== Library-matched metabolites in radicles of untreated melon (Cucumis melo) seedlings ==

Radicles, the first roots, were taken from melon seedlings five days after sowing. The seeds had not been coated with bacteria and were the untreated controls in a study of how Bacillus subtilis and its biofilm matrix components, such as the amyloid protein TasA and the lipopeptide fengycin, affect germination and early plant growth. Methanol extracts were analysed by untargeted LC-MS/MS, and compounds were named by matching fragment spectra to reference libraries.

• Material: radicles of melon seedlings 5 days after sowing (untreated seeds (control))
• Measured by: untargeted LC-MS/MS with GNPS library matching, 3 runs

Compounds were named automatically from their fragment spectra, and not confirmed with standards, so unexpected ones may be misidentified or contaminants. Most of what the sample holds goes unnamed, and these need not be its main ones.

• Lumichrome [identified in 3 of 3 runs]
• Pantothenic acid [identified in 3 of 3 runs]
• gamma-Glutamylalanine [identified in 2 of 3 runs]
• Trp-Pro [identified in 2 of 3 runs]
• Tyrosyl-proline [identified in 2 of 3 runs]

Lumichrome is a photodegradation product of riboflavin, and pantothenic acid is vitamin B5, the precursor of coenzyme A. The other matches are small peptides: the gamma-glutamyl dipeptide gamma-glutamylalanine, and Trp-Pro and Tyr-Pro, which may arise from protein turnover in the germinating seedling.